**GRE1 Protein GRE1, Saccharomyces cerevisiae**

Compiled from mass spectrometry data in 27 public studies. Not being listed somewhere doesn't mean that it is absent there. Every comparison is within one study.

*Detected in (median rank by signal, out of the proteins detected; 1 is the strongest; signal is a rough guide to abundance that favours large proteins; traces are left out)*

• colonies; no. 230 of 2500 (1 study)
• yeast bread (Triticum aestivum with Saccharomyces cerevisiae); no. 300 of 1400 (1 study)
• cultured cells; no. 1200 of 3000 (19 studies, middle half 430 to 1900)

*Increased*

• stationary phase vs logarithmic phase, both in YPD medium, in Saccharomyces cerevisiae cells: quantified only in YPD stationary (n=2)
• ups1Δ vs wild type, in Saccharomyces cerevisiae cells grown in synthetic complete glucose medium: quantified only in ups1 deletion (n=4)
• 42 °C for 60 min vs 25 °C, wild type, in Saccharomyces cerevisiae cells: quantified only in WT soluble 42C (n=3)
• glucose starvation in SC medium for 20 h vs exponential growth in glucose medium, in haploid Saccharomyces cerevisiae cells grown in SCD medium: 44× (n=4)
• prior heat shock vs no heat shock, 1 h glucose starvation, in haploid Saccharomyces cerevisiae cells grown in SCD medium: 4.1× (n=4)
• prior heat shock vs no heat shock, 20 h glucose starvation, in haploid Saccharomyces cerevisiae cells grown in SCD medium: 2.9× (n=4)

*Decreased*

• whi2 deletion vs wild type, in Saccharomyces cerevisiae P1 strain colonies grown 4 days on GMA medium: 1.5× (n=3)
• psr1 psr2 double deletion vs wild type, in Saccharomyces cerevisiae P1 strain colonies grown 4 days on GMA medium: 2.3× (n=3)
• two-compartment scale-down system with glucose gradients vs single well-mixed chemostat, in glucose-limited chemostat cultures of Saccharomyces cerevisiae CEN.PK113-7D: 15× (n=18)
• Hsf1 depletion with Msn2/Msn4 deletion vs wild type, at 42 °C for 60 min, in Saccharomyces cerevisiae cells: quantified only in WT soluble 42C (n=3)
• 30 min recovery vs YPE growth, wild type, in Saccharomyces cerevisiae cells: 13× (n=3)
• pho81 deletion vs wild type, both under phosphate starvation, in Saccharomyces cerevisiae W303-derived yeast cells: 38× (n=3)
• atg13 pho81 double deletion vs wild type, both under phosphate starvation, in Saccharomyces cerevisiae W303-derived yeast cells: 21× (n=3)
• atg13 deletion vs wild type, both under nitrogen starvation, in Saccharomyces cerevisiae W303-derived yeast cells: quantified only in WT N-starved (n=3)
• atg13 pho81 double deletion vs wild type, both under nitrogen starvation, in Saccharomyces cerevisiae W303-derived yeast cells: quantified only in WT N-starved (n=3)
• oleate vs glucose as carbon source, in whole cells of Saccharomyces cerevisiae strain BY4741: 2× (n=4)
• antimycin A vs no antimycin A, 20 h glucose starvation, in haploid Saccharomyces cerevisiae cells grown in SCD medium: 32× (n=4)

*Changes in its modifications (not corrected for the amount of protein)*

• S141 phosphorylation (Q08969): 8 days of starvation vs exponential growth, both untreated, in Saccharomyces cerevisiae cells grown in SD medium: quantified only in day 8 untreated (n=3)
• S153 phosphorylation (Q08969): 8 days of starvation vs exponential growth, both untreated, in Saccharomyces cerevisiae cells grown in SD medium: quantified only in day 8 untreated (n=3)
• S162 phosphorylation (Q08969): 8 days of starvation vs exponential growth, both untreated, in Saccharomyces cerevisiae cells grown in SD medium: quantified only in day 8 untreated (n=3)